# Zymomonas mobilis ZMO0573, Glutaredoxin, GrxB family

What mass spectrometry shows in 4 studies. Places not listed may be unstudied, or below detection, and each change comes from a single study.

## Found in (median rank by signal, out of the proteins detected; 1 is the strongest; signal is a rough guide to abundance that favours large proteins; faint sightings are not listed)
cultured cells  no. 940 of 1700 (1 study)

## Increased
sucrose-adapted growth vs glucose growth — cell pellets of Zymomonas mobilis ZM4 expressing Caulobacter crescentus glycosyl hydrolase GH3 — 1.8× (n=3)
cellobiose-adapted growth vs glucose growth — extracellular fraction (culture supernatant) of Zymomonas mobilis ZM4 expressing Caulobacter crescentus glycosyl hydrolase GH3 — 2.1× (n=3)
sucrose-adapted growth vs glucose growth — extracellular fraction (culture supernatant) of Zymomonas mobilis ZM4 expressing Caulobacter crescentus glycosyl hydrolase GH3 — 2.9× (n=3)
6 h vs first sample during ammonium-limited shift to N2 fixation — anaerobic minimal-medium cultures of Zymomonas mobilis ZM4 grown on glucose — 1.6× (n=3)

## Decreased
aerobic vs anaerobic growth, rich medium, growth phase — Zymomonas mobilis ZM4 cells grown in rich medium with glucose — 1.8× (n=3)
aerobic vs anaerobic growth, rich medium, stationary phase — Zymomonas mobilis ZM4 cells grown in rich medium with glucose — 2× (n=3)
25% hydrolysate vs minimal medium — Zymomonas mobilis ZM4 cultures grown anaerobically — 1.9× (n=3)
100% hydrolysate vs minimal medium — Zymomonas mobilis ZM4 cultures grown anaerobically — 2.9× (n=3)